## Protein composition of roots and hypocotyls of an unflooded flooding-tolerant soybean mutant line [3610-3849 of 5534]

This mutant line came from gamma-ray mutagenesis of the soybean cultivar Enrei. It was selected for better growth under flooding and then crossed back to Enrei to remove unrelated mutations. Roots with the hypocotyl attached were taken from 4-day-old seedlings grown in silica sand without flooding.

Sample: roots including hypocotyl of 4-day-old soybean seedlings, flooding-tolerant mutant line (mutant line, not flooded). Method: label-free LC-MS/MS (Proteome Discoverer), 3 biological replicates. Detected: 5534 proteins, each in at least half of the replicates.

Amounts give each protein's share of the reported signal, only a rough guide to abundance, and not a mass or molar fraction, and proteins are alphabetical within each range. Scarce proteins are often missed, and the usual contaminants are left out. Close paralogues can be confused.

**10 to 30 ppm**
Aldedh domain-containing protein (ALDH2B6) [I1M026]; Ubiquinol oxidase (Aox2b) [Q7XZQ1]; Seed biotinylated protein 68 kDa isoform (C6K8D1); V-type proton ATPase subunit E (C6SX09); SGNH_hydro domain-containing protein (C6T5H1); FYVE-type domain-containing protein (C6T9B7); Sialidase domain-containing protein (C6T9R6); GPN-loop GTPase 3 (C6TCK0); Heparanase-like protein 3 (C6TEX5); Quinolinate phosphoribosyltransferase [decarboxylating] (C6THA6).
O-methyltransferase domain-containing protein (C6TI41); Fe2OG dioxygenase domain-containing protein (C6TKD0); MlaD domain-containing protein (C6TKI9); TMPIT-like protein (C6TLW0); Methyltransf_25 domain-containing protein (C6TMT8); Expansin (EXP1) [A0A0A8WHK7]; V-type proton ATPase subunit H (GLYMA_02G059800) [A0A0R0KZD7]; Glutamine synthetase (GLYMA_02G244000) [A0A0R4J2T4]; Peptidylprolyl isomerase (GLYMA_04G108100) [I1JLY3]; Phosphoacetylglucosamine mutase (GLYMA_07G096600) [K7L0P3].
Vacuolar protein 14 C-terminal Fig4-binding domain-containing protein (GLYMA_08G045800) [A0A0R0IKU5]; GDP-L-fucose synthase (GLYMA_09G280100) [I1L759]; Tyrosyl-tRNA synthetase (GLYMA_11G065500) [I1LHP2]; MFS domain-containing protein (GLYMA_11G119500) [I1LJF7]; C2H2-type domain-containing protein (GLYMA_12G084700) [I1LRC2]; NADPH--cytochrome P450 reductase (GLYMA_14G182100) [I1MB07]; Glutamate dehydrogenase (GLYMA_17G148000) [I1MV76]; Epimerase domain-containing protein (GLYMA_18G002200) [A0A0R0F5B0]; Delta-1-pyrroline-5-carboxylate synthase (GLYMA_18G034300) [A0A0R0EVL3]; Epimerase domain-containing protein (GLYMA_18G220500) [I1N3E5].
Uncharacterized protein (GLYMA_18G279000) [A0A0R0F4W4]; PMR5N domain-containing protein (GLYMA_19G041400) [A0A0R0EHS8]; Isoflavone conjugate hydrolyzing beta glucosidase (ICHG) [I1LQF7]; DUF4005 domain-containing protein (IQD58) [I1MTR7]; Histone chaperone ASF1A (LOC100305970) [I1K6X2]; ATP synthase subunit d, mitochondrial (LOC100306184) [C6SYC1]; Transducin beta-like protein 2 (LOC100306508) [I1N3E7]; Mitochondrial import receptor subunit TOM20 (LOC100499753) [C6SW69]; Ribosomal protein L19 (LOC100499875) [C6SXM8]; Signal recognition particle 19 kDa protein (LOC100500027) [C6SZH5].
MRP-S28 domain-containing protein (LOC100500426) [I1K3D6]; Pyrrolidone-carboxylate peptidase (LOC100500630) [I1NEV9]; WD_REPEATS_REGION domain-containing protein (LOC100527204) [I1KUE9]; Glutathione peroxidase (LOC100527297) [I1K5J0]; Proteasome subunit alpha type (LOC100527630) [I1JLZ4]; Fe2OG dioxygenase domain-containing protein (LOC100527885) [I1LI50]; TPR_REGION domain-containing protein (LOC100775252) [A0A0R0HMF0]; RRM domain-containing protein (LOC100776362) [I1NB04]; Glutamine-dependent NAD(+) synthetase (LOC100777145) [I1KPN4]; RING-type E3 ubiquitin transferase (LOC100777576) [I1LLG6].
Glycosyltransferase family 92 protein (LOC100778124) [I1LL85]; Intron-binding protein aquarius (LOC100778665) [I1NCV6]; DUF642 domain-containing protein (LOC100779277) [A0A0R0IVF1]; Xaa-Pro aminopeptidase P (LOC100779551) [A0A0R0F3E9]; Enoyl-[acyl-carrier-protein] reductase [NADH], chloroplastic (LOC100779679) [A0A0R0FB78]; Prohibitin (LOC100779966) [I1KFR0]; Protein kinase domain-containing protein (LOC100780879) [I1MJK2]; Cupin_2 domain-containing protein (LOC100781644) [I1MV80]; MPN domain-containing protein (LOC100781761) [I1M5R8]; Glyoxylate/succinic semialdehyde reductase 2, chloroplastic (LOC100781928) [K7M3M7].
Xyloglucan endotransglucosylase/hydrolase (LOC100782104) [A0A0R0GKR5]; F1F0-ATPase inhibitor protein (LOC100782407) [I1LKQ4]; Protein HEAT INTOLERANT 4-like (LOC100782686) [I1KT90]; WD_REPEATS_REGION domain-containing protein (LOC100783637) [I1N0K6]; Protein kinase domain-containing protein (LOC100784558) [I1LIE6]; Glutamine amidotransferase type-2 domain-containing protein (LOC100784900) [A0A0R0EVI7]; 4-alpha-glucanotransferase (LOC100785271) [I1JY87]; Plasma membrane ATPase (LOC100785442) [I1JUM2]; S-formylglutathione hydrolase (LOC100786814) [I1LA40]; ACB domain-containing protein (LOC100786884) [I1NJ06].
GFO_IDH_MocA domain-containing protein (LOC100787757) [I1NH77]; Spermidine hydroxycinnamoyl transferase (LOC100788434) [I1N0U6]; Serine/threonine-protein phosphatase (LOC100788485) [A0A0R0H385]; ABC transporter domain-containing protein (LOC100788503) [A0A0R0GMF6]; Clathrin light chain (LOC100788673) [I1M0C6]; Uncharacterized protein (LOC100790031) [I1N6V9]; TFIIB-type domain-containing protein (LOC100790355) [I1JG98]; WD_REPEATS_REGION domain-containing protein (LOC100790414) [I1NH84]; Hcy-binding domain-containing protein (LOC100790567) [I1N9J8]; FAS1 domain-containing protein (LOC100790599) [I1LRM9].
Peptidase A1 domain-containing protein (LOC100791245) [K7MQS3]; Protein transport protein SEC23 (LOC100791527) [K7MFW9]; Probable tRNA N6-adenosine threonylcarbamoyltransferase (LOC100791556) [I1MU23]; MAR-binding filament-like protein 1-1 (LOC100791634) [I1LKU4]; SNARE-interacting protein KEULE (LOC100791669) [I1K0I0]; Legumain prodomain domain-containing protein (LOC100791675) [I1K8B5]; Methyltransferase (LOC100792999) [K7MRH9]; Cellulose synthase (LOC100793104) [I1MJP8]; Histidine--tRNA ligase (LOC100793186) [I1JPP8]; ACB domain-containing protein (LOC100794091) [I1NHN3].
WPP domain-interacting protein (LOC100794612) [A0A0R0KFX3]; RRM domain-containing protein (LOC100794675) [I1MFG7]; RING-type E3 ubiquitin transferase (LOC100794859) [I1KH53]; Abhydrolase_3 domain-containing protein (LOC100795069) [K7LE13]; ATP-dependent Clp protease proteolytic subunit (LOC100795295) [I1N579]; Epimerase domain-containing protein (LOC100795399) [I1MFY0]; VHS domain-containing protein (LOC100795622) [K7LKK4]; Proteasome subunit alpha type (LOC100795748) [I1MJB1]; Glutamate decarboxylase (LOC100796475) [I1L3Z2]; CCT-beta (LOC100797805) [I1LRE4].
Protein phosphatase methylesterase 1 (LOC100797966) [I1LG41]; Uridine kinase (LOC100798205) [K7M4A7]; Serine/threonine protein phosphatase 2A regulatory subunit (LOC100798308) [I1JPR3]; Uncharacterized protein (LOC100799217) [I1NHP3]; TPR_REGION domain-containing protein (LOC100799725) [I1JV82]; TPR_REGION domain-containing protein (LOC100799789) [I1KMW4]; Uncharacterized protein (LOC100799887) [I1JPS2]; Methyltransferase (LOC100800414) [I1MZ96]; Large ribosomal subunit protein bL27c (LOC100801145) [I1LL99]; PCI domain-containing protein (LOC100801739) [I1M0I7].
(1->3)-beta-glucan endohydrolase (LOC100802135) [I1KSB7]; Uncharacterized protein (LOC100802276) [I1M4J9]; Leucine-rich repeat resistance protein-like protein (LOC100802317) [C6ZS11]; Protein ECERIFERUM 7 (LOC100802751) [A0A0R0HAK3]; DNA replication licensing factor MCM7 (LOC100802903) [I1JQR6]; Nuclear pore complex protein NUP35 (LOC100803145) [I1M5H3]; PCI domain-containing protein (LOC100803720) [I1KRD4]; CP12 domain-containing protein (LOC100803973) [A0A0R4J2Y5]; AB hydrolase-1 domain-containing protein (LOC100803974) [C6T8Y6]; Uncharacterized protein (LOC100804314) [C6TNZ7].
Thaumatin-like protein (LOC100804547) [I1K6M9]; DUF4057 domain-containing protein (LOC100804656) [I1MYS4]; Bac_surface_Ag domain-containing protein (LOC100804873) [K7LRS0]; PKS_ER domain-containing protein (LOC100804892) [A0A0R0EAL6]; PB1 domain-containing protein (LOC100805760) [I1JUA6]; AMP_N domain-containing protein (LOC100806137) [I1NEY0]; Conserved oligomeric Golgi complex subunit 5 (LOC100806353) [I1M6Y5]; Fructan 6-exohydrolase (LOC100806753) [I1MXA0]; C2 domain-containing protein (LOC100807525) [I1JKA3]; Uncharacterized protein (LOC100808578) [I1LCX5].
Glyco_hydro_19_cat domain-containing protein (LOC100808683) [I1KWS8]; Aconitase_C domain-containing protein (LOC100809737) [I1KH38]; C3H1-type domain-containing protein (LOC100809906) [K7KVL2]; SH3 domain-containing protein (LOC100810746) [I1JSK2]; Monocopper oxidase-like protein SKS1 (LOC100810923) [I1JVS1]; Signal recognition particle 54 kDa protein (LOC100811698) [I1KGZ5]; FAD-binding PCMH-type domain-containing protein (LOC100813175) [I1KRB3]; Alkaline/neutral invertase (LOC100813457) [I1K4T0]; DnaJ homolog subfamily C member 2-like (LOC100814414) [I1KUP6]; Uncharacterized protein (LOC100817224) [I1MGK8].
Pyruvate dehydrogenase E1 component subunit beta (LOC100817577) [C6T827]; Glyco_transf_20 domain-containing protein (LOC100818822) [K7L2B3]; NAD(P)-bd_dom domain-containing protein (LOC100818861) [I1MSX9]; Uncharacterized protein (LOC100819216) [I1J4W0]; Uncharacterized protein (LOC100819383) [I1ML03]; RRM domain-containing protein (LOC100819523) [I1M8J4]; AP-4 complex subunit epsilon (LOC100819573) [I1J870]; Mg-por_mtran_C domain-containing protein (LOC100819913) [I1KP26]; PH domain-containing protein (LOC100820315) [I1JJ22]; 30S ribosomal protein S15, chloroplastic (LOC100820600) [I1KGW6].
PKS_ER domain-containing protein (LOC100820630) [I1MQ30]; Phytochrome (phyB) [B4YB10]; Seed maturation protein PM21 (PM21) [Q9S7N8]; Peroxisomal adenine nucleotide carrier 1 (PNC1) [B6ZJZ9]; 30S ribosomal protein S15 (rps15) [C6TMJ3].

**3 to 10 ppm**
Trafficking protein particle complex subunit (C6SXA4); Glycosyltransferase (C6T7G2); Bet_v_1 domain-containing protein (C6TB45); Fe2OG dioxygenase domain-containing protein (C6TH72); RRM domain-containing protein (C6TK63); Iso_dh domain-containing protein (C6TLS1); Aspergillus nuclease S(1) (C6TNZ5); Cytochrome P450 (CYP94D24) [I1JN08]; Terpene cyclase/mutase family member (GLYMA_07G001300) [A0A0R0J895]; BAG domain-containing protein (GLYMA_09G146700) [I1L3E3]; CN hydrolase domain-containing protein (GLYMA_10G292900) [I1LFG0]; Glycoside hydrolase family 3 N-terminal domain-containing protein (GLYMA_15G129500) [A0A0R0G057]; ATP-dependent Clp protease proteolytic subunit (GLYMA_17G136100) [A0A0R0FC89]; Protein kinase domain-containing protein (GLYMA_18G271200) [A0A0R0FGJ1]; Hydroxyproline O-arabinosyltransferase-like domain-containing protein (GLYMA_19G055500) [I1N6Y7]; HATPase_c domain-containing protein (HSP90A2) [I1MPI1]; Outer envelope pore protein 16, chloroplastic (LOC100499736) [C6SW13]; Glutathione peroxidase (LOC100527283) [C6T3V3]; Usp domain-containing protein (LOC100527623) [I1JR56]; Biotin carboxyl carrier protein of acetyl-CoA carboxylase (LOC100777962) [C6TK92]; AMP-binding domain-containing protein (LOC100778889) [I1KA95]; AP-4 complex subunit epsilon (LOC100779276) [I1MLZ0]; Peptidase_S9 domain-containing protein (LOC100780215) [I1MSD1]; Protein CDI-like (LOC100780640) [I1LP35]; Aladin seven-bladed propeller domain-containing protein (LOC100781306) [I1JMY9]; Glutamine amidotransferase type-1 domain-containing protein (LOC100781618) [K7MFE5].
GBF-interacting protein 1 N-terminal domain-containing protein (LOC100782498) [K7MB15]; Reticulon-like protein (LOC100782928) [A0A0R0EZ62]; GLUE N-terminal domain-containing protein (LOC100783044) [I1KVX9]; Ubiquitin-like domain-containing protein (LOC100783611) [K7MP42]; RRM domain-containing protein (LOC100783742) [I1M798]; Pentacotripeptide-repeat region of PRORP domain-containing protein (LOC100784587) [I1K3G5]; Peptide-methionine (R)-S-oxide reductase (LOC100784622) [I1ME37]; K Homology domain-containing protein (LOC100784791) [I1LWL4]; Geranylgeranyl pyrophosphate synthase (LOC100785539) [I1MNI2]; MIF4G domain-containing protein (LOC100786092) [I1L252]; Uncharacterized protein (LOC100786112) [I1N0I5]; 3-phosphoshikimate 1-carboxyvinyltransferase (LOC100789268) [I1J7U9]; RRM domain-containing protein (LOC100789721) [K7KQW5]; PX domain-containing protein (LOC100792216) [K7M540]; EF-hand domain-containing protein (LOC100792880) [I1JSB3]; Tubulin-specific chaperone D (LOC100792992) [A0A0R0I715]; Lipoxygenase (LOC100793614) [I1KHC6]; Tobamovirus multiplication protein 2A (LOC100793680) [C6THF2]; DNA helicase (LOC100794021) [I1L122]; PlsC domain-containing protein (LOC100794137) [I1KI92]; (1->3)-beta-glucan endohydrolase (LOC100794295) [K7KRR7]; Short-chain dehydrogenase TIC 32, chloroplastic (LOC100794358) [I1MPL1]; Outer envelope pore protein 16, chloroplastic (LOC100796140) [C6TFJ4]; C2H2-type domain-containing protein (LOC100796317) [I1MWG7]; Uncharacterized protein (LOC100798241) [I1J7I2]; Protein RETICULATA-RELATED 3, chloroplastic (LOC100798978) [A0A0R0IJV1].
TPR_REGION domain-containing protein (LOC100799770) [I1LW70]; Apoptosis inhibitor 5 (LOC100800145) [I1KLR6]; BSD domain-containing protein (LOC100800894) [I1J654]; FAS1 domain-containing protein (LOC100800956) [I1JQB4]; Cyclase (LOC100801168) [I1NFV9]; Cell division cycle 5-like protein (LOC100801352) [I1NIN5]; Nudix hydrolase domain-containing protein (LOC100802086) [I1M039]; Golgin-84 (LOC100802162) [I1J4K3]; Lon protease homolog, mitochondrial (LOC100802878) [I1LB48]; Uncharacterized protein (LOC100803121) [A0A0R0ESN9]; EF-hand domain-containing protein (LOC100804508) [I1NAS0]; CULLIN_2 domain-containing protein (LOC100805491) [I1MF26]; Hydroxyisourate hydrolase (LOC100805930) [C6TNM5]; Glycosyltransferase (LOC100806069) [A0A0R0KRN8]; TPR_REGION domain-containing protein (LOC100807384) [I1K675]; D-fructose-1,6-bisphosphate 1-phosphohydrolase (LOC100807451) [A0A0R4J5J8]; PHD-type domain-containing protein (LOC100807826) [I1MQU2]; Endoplasmic reticulum transmembrane protein (LOC100808632) [I1K5Q5]; Sep15_SelM domain-containing protein (LOC100808667) [C6TB38]; Vacuolar protein sorting-associated protein 35 (LOC100809289) [I1LI35]; Stromal processing peptidase, chloroplastic (LOC100809828) [I1LFY1]; Glutathione reductase (LOC100810005) [I1L899]; Proteasome endopeptidase complex (LOC100810291) [I1KXF2]; GYF domain-containing protein (LOC100810477) [K7MFC0]; NAB domain-containing protein (LOC100812919) [I1K6B1]; Fe2OG dioxygenase domain-containing protein (LOC100815823) [I1MQ10].
Eukaryotic translation initiation factor 3 subunit G (LOC100818725) [I1N1D5]; Nucleotide-diphospho-sugar transferase domain-containing protein (LOC100819032) [I1MMR8]; Elongation factor Ts, mitochondrial (LOC100819808) [I1N5M3]; 7-dehydrocholesterol reductase (LOC102659420) [C6TIU6]; Inositol-3-phosphate synthase (MIPS1) [A1Z0H8]; Proline dehydrogenase (PDH) [Q6RUF9]; DNA-directed RNA polymerase subunit alpha (rpoA) [Q2PMQ3].